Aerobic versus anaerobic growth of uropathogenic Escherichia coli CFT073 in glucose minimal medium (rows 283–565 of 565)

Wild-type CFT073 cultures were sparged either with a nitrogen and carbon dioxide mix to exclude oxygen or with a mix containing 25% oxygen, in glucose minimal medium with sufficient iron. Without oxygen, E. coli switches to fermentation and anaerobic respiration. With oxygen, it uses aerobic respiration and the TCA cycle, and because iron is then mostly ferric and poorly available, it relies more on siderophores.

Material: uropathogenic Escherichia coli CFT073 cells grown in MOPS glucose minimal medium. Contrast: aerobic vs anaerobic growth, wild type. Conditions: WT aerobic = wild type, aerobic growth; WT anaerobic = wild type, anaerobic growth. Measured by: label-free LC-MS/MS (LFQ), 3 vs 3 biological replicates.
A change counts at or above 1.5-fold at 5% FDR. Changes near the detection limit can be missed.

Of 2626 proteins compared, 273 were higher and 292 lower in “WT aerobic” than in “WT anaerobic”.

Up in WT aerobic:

| gene | protein id | protein name | fold change | consistent replicates |
| --- | --- | --- | --- | --- |
| dadA | P0A6J6 | D-amino acid dehydrogenase | 2.3-fold | 3/3 |
| dinI | P0ABR2 | DNA damage-inducible protein I | 2.3-fold | 3/3 |
| dadX | P29012 | Alanine racemase, catabolic | 2.3-fold | 3/3 |
| ycgJ | A0A0H2V946 | Fels-1 Propage domain-containing protein | 2.3-fold | 3/3 |
| bioB | Q8FJQ3 | Biotin synthase | 2.3-fold | 3/3 |
| fepE | P26266 | Ferric enterobactin transport protein FepE | 2.3-fold | 3/3 |
| nfo | Q8FFU0 | Probable endonuclease 4 | 2.3-fold | 3/3 |
| thiE | Q8FB78 | Thiamine-phosphate synthase | 2.2-fold | 3/3 |
| tamB | P39321 | Translocation and assembly module subunit TamB | 2.2-fold | 3/3 |
| gltA | P0ABH8 | Citrate synthase | 2.2-fold | 3/3 |
| rfaY | A0A0H2VET6 | Lipopolysaccharide core biosynthesis protein rfaY | 2.2-fold | 3/3 |
| proP | P0C0L7 | Proline/betaine transporter | 2.2-fold | 3/3 |
| yafH | A0A0H2V4J9 | Acyl-coenzyme A dehydrogenase | 2.2-fold | 3/3 |
| nudE | P45799 | ADP compounds hydrolase NudE | 2.2-fold | 3/3 |
| iscA | P0AAC9 | Iron-binding protein IscA | 2.2-fold | 3/3 |
| thrP | P27837 | Threonine/serine transporter ThrP | 2.2-fold | 3/3 |
| lpxC | P0A726 | UDP-3-O-acyl-N-acetylglucosamine deacetylase | 2.2-fold | 3/3 |
| rsxG | A0A0H2V9U1 | Ion-translocating oxidoreductase complex subunit G | 2.2-fold | 3/3 |
| c5426 | A0A0H2VGI3 | DUF262 domain-containing protein | 2.1-fold | 3/3 |
| yebF | Q8CVZ5 | Protein YebF | 2.1-fold | 3/3 |
| fadE | Q47146 | Acyl-coenzyme A dehydrogenase | 2.1-fold | 3/3 |
| pdhR | P0ACM0 | Pyruvate dehydrogenase complex repressor | 2.1-fold | 3/3 |
| speD | Q8FL39 | S-adenosylmethionine decarboxylase proenzyme | 2.1-fold | 3/3 |
| ghxP | P0AF52 | Guanine/hypoxanthine permease GhxP | 2.1-fold | 3/3 |
| mepA | Q8CVV4 | Penicillin-insensitive murein endopeptidase | 2.1-fold | 3/3 |
| mglA | Q8FFU7 | Galactose/methyl galactoside import ATP-binding protein MglA | 2.1-fold | 3/3 |
| bioF | Q8FJQ2 | 8-amino-7-oxononanoate synthase | 2-fold | 3/3 |
| lipA | P60717 | Lipoyl synthase | 2-fold | 3/3 |
| yhjE | P37643 | Inner membrane metabolite transport protein YhjE | 2-fold | 3/3 |
| trmB | P0A8I5 | tRNA (guanine-N(7)-)-methyltransferase | 2-fold | 3/3 |
| rimO | Q8FJK5 | Ribosomal protein uS12 methylthiotransferase RimO | 2-fold | 3/3 |
| gcvT | P27248 | Aminomethyltransferase | 2-fold | 3/3 |
| hscA | Q8FF44 | Chaperone protein HscA | 2-fold | 3/3 |
| ybiC | A0A0H2V655 | Hypothetical oxidoreductase ybiC | 2-fold | 3/3 |
| pasT | Q8FEY4 | Persistence and stress-resistance toxin PasT | 2-fold | 3/3 |
| c2160 | A0A0H2VA33 | CTP pyrophosphohydrolase | 2-fold | 3/3 |
| sdiA | P07026 | Regulatory protein SdiA | 2-fold | 3/3 |
| ispF | Q8FEJ6 | 2-C-methyl-D-erythritol 2,4-cyclodiphosphate synthase | 2-fold | 3/3 |
| gabT | A0A0H2VA09 | 5-aminovalerate transaminase | 1.9-fold | 3/3 |
| nfuA | P63021 | Fe/S biogenesis protein NfuA | 1.9-fold | 3/3 |
| nuoA | P0AFC4 | NADH-quinone oxidoreductase subunit A | 1.9-fold | 3/3 |
| fbp | P0A994 | Fructose-1,6-bisphosphatase class 1 | 1.9-fold | 3/3 |
| sufB | P77522 | Iron-sulfur cluster assembly protein SufB | 1.9-fold | 3/3 |
| erpA | P0ACC4 | Iron-sulfur cluster insertion protein ErpA | 1.9-fold | 3/3 |
| iroC | A0A0H2V707 | ATP binding cassette (ABC) transporter homolog | 1.9-fold | 3/3 |
| speE | P66833 | Polyamine aminopropyltransferase | 1.9-fold | 3/3 |
| glpD | P13035 | Aerobic glycerol-3-phosphate dehydrogenase | 1.9-fold | 3/3 |
| yjbB | P0AF43 | Putative inorganic phosphate export protein YjbB | 1.9-fold | 3/3 |
| c2411 | A0A0H2V8H7 | DNA-binding protein | 1.9-fold | 3/3 |
| gcvP | P33195 | Glycine dehydrogenase (decarboxylating) | 1.9-fold | 3/3 |
| yhbW | P0ADV6 | Luciferase-like monooxygenase | 1.9-fold | 3/3 |
| ppsR | P0A8A5 | Phosphoenolpyruvate synthase regulatory protein | 1.9-fold | 3/3 |
| holE | P0ABS9 | DNA polymerase III subunit theta | 1.9-fold | 3/3 |
| cyoA | P0ABJ2 | Cytochrome bo(3) ubiquinol oxidase subunit 2 | 1.9-fold | 3/3 |
| yebO | P64500 | Uncharacterized protein YebO | 1.8-fold | 3/3 |
| nrdB | P69924 | Ribonucleoside-diphosphate reductase 1 subunit beta | 1.8-fold | 3/3 |
| yfiC | Q8FF14 | tRNA1(Val) (adenine(37)-N6)-methyltransferase | 1.8-fold | 3/3 |
| ydjA | P0ACY1 | Putative NAD(P)H nitroreductase YdjA | 1.8-fold | 3/3 |
| yqjH | Q46871 | NADPH-dependent ferric-chelate reductase | 1.8-fold | 3/3 |
| gcvH | P0A6T9 | Glycine cleavage system H protein | 1.8-fold | 3/3 |
| metE | P25665 | 5-methyltetrahydropteroyltriglutamate--homocysteine methyltransferase | 1.8-fold | 3/3 |
| cybC | Q8CVG7 | Soluble cytochrome b562 | 1.8-fold | 3/3 |
| bcsQ | P0DP92 | Cellulose biosynthesis protein BcsQ | 1.8-fold | 3/3 |
| ttcA | P76055 | tRNA-cytidine(32) 2-sulfurtransferase | 1.8-fold | 3/3 |
| trxB | P0A9P4 | Thioredoxin reductase | 1.7-fold | 3/3 |
| putA | P09546 | Bifunctional protein PutA | 1.7-fold | 3/3 |
| thiD | P76422 | Hydroxymethylpyrimidine/phosphomethylpyrimidine kinase | 1.7-fold | 3/3 |
| nlpC | P23898 | Probable endopeptidase NlpC | 1.7-fold | 3/3 |
| ampH | P0AD70 | D-alanyl-D-alanine-carboxypeptidase/endopeptidase AmpH | 1.7-fold | 3/3 |
| gabD | A0A0H2V9R6 | Succinate-semialdehyde dehydrogenase (NADP+) | 1.7-fold | 3/3 |
| ybiV | P75792 | Sugar phosphatase YbiV | 1.7-fold | 3/3 |
| cstA | P15078 | Peptide transporter CstA | 1.7-fold | 3/3 |
| sufD | P77689 | Iron-sulfur cluster assembly protein SufD | 1.7-fold | 3/3 |
| gltP | P21345 | Proton/glutamate-aspartate symporter | 1.7-fold | 3/3 |
| metQ | P28635 | D-methionine-binding lipoprotein MetQ | 1.7-fold | 3/3 |
| galF | P0AAB6 | UTP--glucose-1-phosphate uridylyltransferase | 1.7-fold | 3/3 |
| sufS | P77444 | Cysteine desulfurase | 1.7-fold | 3/3 |
| tauA | A0A0H2V5D9 | Taurine-binding periplasmic protein | 1.7-fold | 3/3 |
| maeB | P76558 | NADP-dependent malic enzyme | 1.7-fold | 3/3 |
| cyaA | Q8FBP0 | Adenylate cyclase | 1.7-fold | 3/3 |
| tpx | P0A863 | Thiol peroxidase | 1.7-fold | 3/3 |
| ycfH | P0AFQ8 | Uncharacterized metal-dependent hydrolase YcfH | 1.7-fold | 3/3 |
| yhjU | A0A0H2VEJ2 | Cellulose biosynthesis protein BcsG | 1.7-fold | 3/3 |
| nth | P0AB84 | Endonuclease III | 1.7-fold | 3/3 |
| yhjN | A0A0H2VEI6 | Cyclic di-GMP-binding protein | 1.7-fold | 3/3 |
| ahpC | P0AE09 | Alkyl hydroperoxide reductase C | 1.7-fold | 3/3 |
| ycaO | P75838 | Ribosomal protein S12 methylthiotransferase accessory factor YcaO | 1.7-fold | 3/3 |
| lipB | P60722 | Octanoyltransferase | 1.6-fold | 3/3 |
| sra | P68192 | Stationary-phase-induced ribosome-associated protein | 1.6-fold | 3/3 |
| livM | P22729 | High-affinity branched-chain amino acid transport system permease protein LivM | 1.6-fold | 3/3 |
| thiM | Q8FFY0 | Hydroxyethylthiazole kinase | 1.6-fold | 3/3 |
| mltG | P28306 | Endolytic murein transglycosylase | 1.6-fold | 3/3 |
| rspA | Q8FHC7 | D-galactonate dehydratase family member RspA | 1.6-fold | 3/3 |
| dsbG | P77202 | Thiol:disulfide interchange protein DsbG | 1.6-fold | 3/3 |
| sufC | P77499 | Probable ATP-dependent transporter SufC | 1.6-fold | 3/3 |
| bioA | P12995 | Adenosylmethionine-8-amino-7-oxononanoate aminotransferase | 1.6-fold | 3/3 |
| thiQ | P31548 | Thiamine import ATP-binding protein ThiQ | 1.6-fold | 3/3 |
| yhcM | A0A0H2VCV6 | Cell division protein ZapE | 1.6-fold | 3/3 |
| cyaY | Q8FBN9 | Iron-sulfur cluster assembly protein CyaY | 1.6-fold | 3/3 |
| fnr | P0A9E6 | Fumarate and nitrate reduction regulatory protein | 1.6-fold | 3/3 |
| hcxA | P45579 | Hydroxycarboxylate dehydrogenase A | 1.6-fold | 3/3 |
| sodB | P0AGD4 | Superoxide dismutase [Fe] | 1.6-fold | 3/3 |
| leuB | Q8FL76 | 3-isopropylmalate dehydrogenase | 1.6-fold | 3/3 |
| fis | P0A6R4 | DNA-binding protein Fis | 1.6-fold | 3/3 |
| dusC | Q8FFV5 | tRNA-dihydrouridine(16) synthase | 1.6-fold | 3/3 |
| leuA | P09151 | 2-isopropylmalate synthase | 1.6-fold | 3/3 |
| ubiD | P0AAB5 | 3-octaprenyl-4-hydroxybenzoate carboxy-lyase | 1.6-fold | 3/3 |
| secG | P0AGA0 | Protein-export membrane protein SecG | 1.6-fold | 3/3 |
| yecJ | P0AD11 | Uncharacterized protein YecJ | 1.6-fold | 3/3 |
| rlmN | P36979 | Dual-specificity RNA methyltransferase RlmN | 1.6-fold | 3/3 |
| cmoB | Q8FGQ5 | tRNA U34 carboxymethyltransferase | 1.6-fold | 3/3 |
| rapA | P60240 | RNA polymerase-associated protein RapA | 1.6-fold | 3/3 |
| fre | P0AEN2 | NAD(P)H-flavin reductase | 1.6-fold | 3/3 |
| trmA | Q8CXW3 | tRNA/tmRNA (uracil-C(5))-methyltransferase | 1.6-fold | 3/3 |
| ubiC | Q8FB35 | Chorismate pyruvate-lyase | 1.6-fold | 3/3 |
| maa | P77791 | Maltose O-acetyltransferase | 1.6-fold | 3/3 |
| aldA | P25553 | Lactaldehyde dehydrogenase | 1.6-fold | 3/3 |
| rluF | P32684 | Dual-specificity RNA pseudouridine synthase RluF | 1.6-fold | 3/3 |
| yeiI | A0A0H2V8Y5 | Hypothetical sugar kinase yeiI | 1.6-fold | 3/3 |
| c1275 | A0A0H2VAX3 | Aec69 | 1.6-fold | 3/3 |
| yjjW | P39409 | Putative glycyl-radical enzyme activating enzyme YjjW | 1.6-fold | 2/2 |
| aroM | A0A0H2V4S9 | AroM protein | 1.6-fold | 3/3 |
| eco | P23827 | Ecotin | 1.5-fold | 3/3 |
| avtA | A0A0H2VEM2 | Valine--pyruvate aminotransferase | 1.5-fold | 3/3 |
| rluC | P0AA39 | Ribosomal large subunit pseudouridine synthase C | 1.5-fold | 3/3 |
| yjeK | A0A0H2VG52 | L-lysine 2,3-aminomutase | 1.5-fold | 3/3 |
| aroE | Q8FD18 | Shikimate dehydrogenase (NADP(+)) | 1.5-fold | 3/3 |
| tsaB | P76256 | tRNA threonylcarbamoyladenosine biosynthesis protein TsaB | 1.5-fold | 3/3 |
| bfr | P0ABD4 | Bacterioferritin | 1.5-fold | 3/3 |
| rspB | A0A0H2V9Q5 | Starvation sensing protein rspB | 1.5-fold | 3/3 |
| yciA | P0A8Z1 | Acyl-CoA thioester hydrolase YciA | 1.5-fold | 3/3 |
| yfcL | A0A0H2V979 | YfcL protein | 1.5-fold | 3/3 |
| c3565 | A0A0H2VC05 | Phosphate regulon transcriptional regulatory protein PhoB | 1.5-fold | 3/3 |
| bioD1 | P13000 | ATP-dependent dethiobiotin synthetase BioD 1 | 1.5-fold | 3/3 |
| kch | P31069 | Voltage-gated potassium channel Kch | 1.5-fold | 3/3 |

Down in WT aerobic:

| symbol | accession | name | fold change | consistent replicates |
| --- | --- | --- | --- | --- |
| fruB | P69811 | Multiphosphoryl transfer protein | 2.6-fold | 3/3 |
| intF | P71298 | Prophage integrase IntF | 2.6-fold | 2/2 |
| glk | Q8FFD4 | Glucokinase | 2.6-fold | 3/3 |
| deoK | A0A0H2V4G1 | Deoxyribokinase | 2.6-fold | 3/3 |
| fruK | P0AEX0 | 1-phosphofructokinase | 2.5-fold | 3/3 |
| dauA | P0AFR2 | C4-dicarboxylic acid transporter DauA | 2.5-fold | 3/3 |
| yfbU | P0A8W9 | UPF0304 protein YfbU | 2.5-fold | 3/3 |
| c0335 | A0A0H2V6D8 | PTS EIIB type-2 domain-containing protein | 2.5-fold | 3/3 |
| ybbA | A0A0H2V4Y9 | Uncharacterized ABC transporter ATP-binding protein YbbA | 2.5-fold | 3/3 |
| glnQ | A0A0H2V661 | Glutamine transport ATP-binding protein glnQ | 2.5-fold | 3/3 |
| glnP | P0AEQ7 | Glutamine transport system permease protein GlnP | 2.5-fold | 3/3 |
| rcnR | P64531 | Transcriptional repressor RcnR | 2.5-fold | 3/3 |
| rtcB | P46850 | RNA-splicing ligase RtcB | 2.4-fold | 3/3 |
| c2454 | A0A0H2VAR3 | Condensation domain-containing protein | 2.4-fold | 3/3 |
| pgk | P0A7A0 | Phosphoglycerate kinase | 2.4-fold | 3/3 |
| ackA | P0A6A4 | Acetate kinase | 2.4-fold | 3/3 |
| yihD | P0ADQ0 | Protein YihD | 2.4-fold | 3/3 |
| fruA | P20966 | PTS system fructose-specific EIIB'BC component | 2.4-fold | 3/3 |
| yfeX | P76536 | Dye-decolorizing peroxidase YfeX | 2.4-fold | 3/3 |
| c4223 | A0A0H2VBI1 | DNA 3'-5' helicase | 2.4-fold | 3/3 |
| frmA | P25437 | S-(hydroxymethyl)glutathione dehydrogenase | 2.4-fold | 3/3 |
| pmrD | A0A0H2VAI7 | Polymyxin B resistance protein pmrD | 2.3-fold | 3/3 |
| nadA | Q8FJS7 | Quinolinate synthase | 2.3-fold | 3/3 |
| yqjI | P64588 | Transcriptional regulator YqjI | 2.3-fold | 3/3 |
| eno | P0A6Q0 | Enolase | 2.3-fold | 3/3 |
| garL | Q8FDB8 | 5-keto-4-deoxy-D-glucarate aldolase | 2.3-fold | 3/3 |
| rfbA | P37744 | Glucose-1-phosphate thymidylyltransferase 1 | 2.3-fold | 3/3 |
| glnH | P0AEQ4 | Glutamine-binding periplasmic protein | 2.3-fold | 3/3 |
| nadB | P10902 | L-aspartate oxidase | 2.2-fold | 3/3 |
| pta | A0A0H2V9A8 | Phosphate acetyltransferase | 2.2-fold | 3/3 |
| oppF | A0A0H2V854 | Oligopeptide transport ATP-binding protein oppF | 2.2-fold | 3/3 |
| htpX | P65812 | Protease HtpX | 2.2-fold | 3/3 |
| slyB | P0A905 | Outer membrane lipoprotein SlyB | 2.2-fold | 3/3 |
| panB | P31057 | 3-methyl-2-oxobutanoate hydroxymethyltransferase | 2.2-fold | 3/3 |
| argI | Q8FAD6 | Ornithine carbamoyltransferase | 2.2-fold | 3/3 |
| dsbA | P0A4L5 | Thiol:disulfide interchange protein DsbA | 2.2-fold | 3/3 |
| fhlA | P19323 | Formate hydrogenlyase transcriptional activator FhlA | 2.2-fold | 3/3 |
| yhbS | P63418 | Uncharacterized N-acetyltransferase YhbS | 2.2-fold | 3/3 |
| c1536 | A0A0H2V6T0 | Putative recombination protein Bet of prophage | 2.1-fold | 3/3 |
| yqfB | Q8FE69 | N(4)-acetylcytidine amidohydrolase | 2.1-fold | 3/3 |
| oppA | P23843 | Periplasmic oligopeptide-binding protein OppA | 2.1-fold | 3/3 |
| c1203 | A0A0H2V620 | Putative O-methyltransferase | 2.1-fold | 3/3 |
| psuG | P33025 | Pseudouridine-5'-phosphate glycosidase | 2.1-fold | 3/3 |
| cspD | P0A969 | Cold shock-like protein CspD | 2.1-fold | 3/3 |
| dps | P0ABT2 | DNA protection during starvation protein | 2.1-fold | 3/3 |
| tmaR | P0A8M7 | Pole-localizer protein TmaR | 2.1-fold | 3/3 |
| yajD | P0AAQ3 | Putative HNH nuclease YajD | 2.1-fold | 3/3 |
| yhdH | A0A0H2VBC0 | Protein yhdH | 2.1-fold | 3/3 |
| c1192 | A0A0H2V837 | Outer membrane lipoprotein carrier protein LolA | 2.1-fold | 3/3 |
| uspC | Q8FGN7 | Universal stress protein C | 2-fold | 3/3 |
| glcF | P52074 | Glycolate oxidase iron-sulfur subunit | 2-fold | 3/3 |
| gapA | P0A9B3 | Glyceraldehyde-3-phosphate dehydrogenase | 2-fold | 3/3 |
| pyrB | P0A787 | Aspartate carbamoyltransferase catalytic subunit | 2-fold | 3/3 |
| yafV | Q47679 | Omega-amidase YafV | 1.9-fold | 3/3 |
| fsaA | P78055 | Fructose-6-phosphate aldolase 1 | 1.9-fold | 3/3 |
| oppC | A0A0H2V993 | Oligopeptide transport system permease protein OppC | 1.9-fold | 3/3 |
| pykF | A0A0H2V7N8 | Pyruvate kinase | 1.9-fold | 3/3 |
| prmB | P39199 | Ribosomal protein uL3 glutamine methyltransferase | 1.9-fold | 3/3 |
| rstB | A0A0H2V7H2 | histidine kinase | 1.9-fold | 3/3 |
| tpiA | P0A859 | Triosephosphate isomerase | 1.9-fold | 3/3 |
| oppD | A0A0H2V700 | Oligopeptide transport ATP-binding protein oppD | 1.9-fold | 3/3 |
| feoB | P33650 | Fe(2+) transporter FeoB | 1.9-fold | 3/3 |
| ytfG | A0A0H2VG98 | NmrA-like domain-containing protein | 1.9-fold | 3/3 |
| fba | A0A0H2VCS8 | Fructose-bisphosphate aldolase | 1.9-fold | 3/3 |
| c3736 | A0A0H2VAT6 | Putative enzyme | 1.9-fold | 3/3 |
| nagA | P0AF18 | N-acetylglucosamine-6-phosphate deacetylase | 1.9-fold | 3/3 |
| vacB | A0A0H2VG66 | Ribonuclease R | 1.9-fold | 3/3 |
| glpX | P0A9D0 | Fructose-1,6-bisphosphatase class 2 | 1.9-fold | 3/3 |
| ptsI | P08839 | Phosphoenolpyruvate-protein phosphotransferase | 1.9-fold | 3/3 |
| dcuA | P0ABN6 | C4-dicarboxylate transporter DcuA | 1.9-fold | 3/3 |
| arnT | Q8FFL9 | Undecaprenyl phosphate-alpha-4-amino-4-deoxy-L-arabinose arabinosyl transferase | 1.9-fold | 3/3 |
| manZ | P69805 | PTS system mannose-specific EIID component | 1.8-fold | 3/3 |
| pyrI | P0A7F4 | Aspartate carbamoyltransferase regulatory chain | 1.8-fold | 3/3 |
| gltL | A0A0H2V794 | Glutamate/aspartate transport ATP-binding protein gltL | 1.8-fold | 3/3 |
| pspA | P0AFM6 | Phage shock protein A | 1.8-fold | 3/3 |
| c2405 | A0A0H2V898 | Helix-hairpin-helix domain-containing protein | 1.8-fold | 3/3 |
| glnL | A0A0H2VD14 | Sensory histidine kinase/phosphatase NtrB | 1.8-fold | 3/3 |
| c1575 | P68649 | P21 prophage-derived major head protein | 1.8-fold | 3/3 |
| intC | A0A0H2VCE0 | Putative prophage integrase | 1.8-fold | 3/3 |
| lptE | P0ADC2 | LPS-assembly lipoprotein LptE | 1.8-fold | 3/3 |
| nrdI | P0A773 | Protein NrdI | 1.8-fold | 3/3 |
| ygiQ | Q8FDK9 | UPF0313 protein YgiQ | 1.8-fold | 3/3 |
| malZ | A0A0H2V6U7 | Maltodextrin glucosidase | 1.8-fold | 3/3 |
| c1524 | A0A0H2V7N6 | dATP/dGTP diphosphohydrolase MazZ domain-containing protein | 1.8-fold | 3/3 |
| c1435 | A0A0H2V7F5 | Ybl58 | 1.8-fold | 3/3 |
| argA | P0A6C6 | Amino-acid acetyltransferase | 1.8-fold | 3/3 |
| glnG | P0AFB8 | DNA-binding transcriptional regulator NtrC | 1.8-fold | 3/3 |
| alaA | P0A960 | Glutamate-pyruvate aminotransferase AlaA | 1.8-fold | 3/3 |
| pflA | P0A9N5 | Pyruvate formate-lyase 1-activating enzyme | 1.8-fold | 3/3 |
| pgi | Q8FB44 | Glucose-6-phosphate isomerase | 1.7-fold | 3/3 |
| acrD | P24177 | Probable aminoglycoside efflux pump | 1.7-fold | 3/3 |
| crr | P69784 | PTS system glucose-specific EIIA component | 1.7-fold | 3/3 |
| ynfD | P76172 | Uncharacterized protein YnfD | 1.7-fold | 3/3 |
| gloA | A0A0H2V7M0 | Lactoylglutathione lyase | 1.7-fold | 3/3 |
| c0503 | A0A0H2V4R7 | Fructokinase | 1.7-fold | 3/3 |
| yecD | P0ADI7 | Isochorismatase family protein YecD | 1.7-fold | 3/3 |
| ravA | Q8FBS5 | Regulatory ATPase RavA | 1.7-fold | 3/3 |
| c1545 | A0A0H2V7R0 | Uncharacterized protein | 1.7-fold | 3/3 |
| purC | P0A7D8 | Phosphoribosylaminoimidazole-succinocarboxamide synthase | 1.7-fold | 3/3 |
| pckA | Q8FCU4 | Phosphoenolpyruvate carboxykinase (ATP) | 1.7-fold | 3/3 |
| ybdF | P0AAT2 | Uncharacterized protein YbdF | 1.7-fold | 3/3 |
| yjdM | P0AFJ2 | Protein YjdM | 1.7-fold | 3/3 |
| aspA | P0AC39 | Aspartate ammonia-lyase | 1.7-fold | 3/3 |
| slp | P37194 | Outer membrane protein Slp | 1.7-fold | 3/3 |
| c1451 | A0A0H2V6F5 | Putative capsid protein of prophage | 1.7-fold | 3/3 |
| mgsA | Q8FJ74 | Methylglyoxal synthase | 1.7-fold | 3/3 |
| yeeN | P0A8A3 | Probable transcriptional regulatory protein YeeN | 1.6-fold | 3/3 |
| mtlD | P09424 | Mannitol-1-phosphate 5-dehydrogenase | 1.6-fold | 3/3 |
| yniA | P77739 | Probable ketoamine kinase YniA | 1.6-fold | 3/3 |
| kdgK | A0A0H2VC42 | 2-dehydro-3-deoxygluconokinase | 1.6-fold | 3/3 |
| c1190 | A0A0H2V5Y2 | Lipoprotein | 1.6-fold | 3/3 |
| gltD | P09832 | Glutamate synthase [NADPH] small chain | 1.6-fold | 3/3 |
| manA | P00946 | Mannose-6-phosphate isomerase | 1.6-fold | 3/3 |
| glgP | A0A0H2VE86 | Alpha-1,4 glucan phosphorylase | 1.6-fold | 3/3 |
| viaA | Q8FBS6 | Regulatory protein ViaA | 1.6-fold | 3/3 |
| nikR | P0A6Z7 | Nickel-responsive regulator | 1.6-fold | 3/3 |
| yfbT | A0A0H2V958 | Protein yfbT | 1.6-fold | 3/3 |
| ulaG | Q8FAJ4 | Probable L-ascorbate-6-phosphate lactonase UlaG | 1.6-fold | 3/3 |
| epd | P0A9B7 | D-erythrose-4-phosphate dehydrogenase | 1.6-fold | 3/3 |
| ynfB | P76170 | UPF0482 protein YnfB | 1.6-fold | 3/3 |
| yeaO | A0A0H2VA62 | Cytoplasmic protein | 1.6-fold | 3/3 |
| c2543 | A0A0H2V8T6 | Protein YeeZ | 1.6-fold | 3/3 |
| yeaY | P0AA92 | Uncharacterized lipoprotein YeaY | 1.6-fold | 3/3 |
| dinG | Q8FJN1 | ATP-dependent DNA helicase DinG | 1.6-fold | 3/3 |
| ymgD | P0AB47 | Uncharacterized protein YmgD | 1.6-fold | 3/3 |
| pspE | P23857 | Thiosulfate sulfurtransferase PspE | 1.6-fold | 3/3 |
| zur | P0AC51 | Zinc uptake regulation protein | 1.6-fold | 3/3 |
| frmR | P0AAP4 | Transcriptional repressor FrmR | 1.6-fold | 3/3 |
| ybhB | P12994 | UPF0098 protein YbhB | 1.6-fold | 3/3 |
| zntB | P64424 | Zinc transport protein ZntB | 1.6-fold | 3/3 |
| ybeJ | A0A0H2V563 | Glutamate/aspartate Periplasmic binding protein | 1.5-fold | 3/3 |
| menD | Q8FFL1 | 2-succinyl-5-enolpyruvyl-6-hydroxy-3-cyclohexene-1-carboxylate synthase | 1.5-fold | 3/3 |
| pepD | P15288 | Cytosol non-specific dipeptidase | 1.5-fold | 3/3 |
| yhhX | P46853 | Uncharacterized oxidoreductase YhhX | 1.5-fold | 3/3 |
| glgA | P0A6U9 | Glycogen synthase | 1.5-fold | 3/3 |
| c0133 | A0A0H2V440 | Colicin immunity protein | 1.5-fold | 3/3 |
| grcA | Q8FF10 | Autonomous glycyl radical cofactor | 1.5-fold | 3/3 |
| narY | P19318 | Respiratory nitrate reductase 2 beta chain | 1.5-fold | 3/3 |
| gloB | P0AC84 | Hydroxyacylglutathione hydrolase GloB | 1.5-fold | 3/3 |
| sad | P76149 | Succinate semialdehyde dehydrogenase [NAD(P)+] Sad | 1.5-fold | 3/3 |
| malP | P00490 | Maltodextrin phosphorylase | 1.5-fold | 3/3 |
| yrdA | P0A9W9 | Protein YrdA | 1.5-fold | 3/3 |
| relA | P0AG21 | GTP pyrophosphokinase | 1.5-fold | 3/3 |
| yiaF | P0ADK1 | Uncharacterized protein YiaF | 1.5-fold | 3/3 |
| ydcY | P64456 | Uncharacterized protein YdcY | 1.5-fold | 3/3 |
| phoP | Q8CXZ9 | Transcriptional regulatory protein PhoP | 1.5-fold | 3/3 |
| bglA | A0A0H2VAI4 | 6-phospho-beta-glucosidase bglA | 1.5-fold | 3/3 |
| ribB | Q8FDH9 | 3,4-dihydroxy-2-butanone 4-phosphate synthase | 1.5-fold | 3/3 |